**OGFRL1 Opioid growth factor receptor-like 1 in Sus scrofa**

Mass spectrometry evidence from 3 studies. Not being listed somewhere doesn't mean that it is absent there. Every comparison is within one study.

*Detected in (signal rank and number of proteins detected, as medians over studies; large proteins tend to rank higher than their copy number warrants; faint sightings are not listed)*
  ileal contents | #81 of 270 (1 study)
  pituitary gland | #4400 of 6400 (1 study)
  pancreatic ductal organoids | #5700 of 8300 (1 study)